== ZMO0591 (NifU-like involved in Fe-S cluster formation) in Zymomonas mobilis ==

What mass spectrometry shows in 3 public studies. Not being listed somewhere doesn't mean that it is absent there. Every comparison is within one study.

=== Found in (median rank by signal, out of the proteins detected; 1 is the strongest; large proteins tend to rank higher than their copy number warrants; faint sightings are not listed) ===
cultured cells [rank 770 of 1600 (2 studies, 690 to 850)]

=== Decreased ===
oxygen exposure for 30 min vs anaerobic time zero, in Zymomonas mobilis ZM4 cultures in minimal glucose medium: 1.6-fold (n=3)
oxygen exposure for 60 min vs anaerobic time zero, in Zymomonas mobilis ZM4 cultures in minimal glucose medium: 1.5-fold (n=3)
6 h vs first sample during ammonium-limited shift to N2 fixation, in anaerobic minimal-medium cultures of Zymomonas mobilis ZM4 grown on glucose: 1.6-fold (n=3)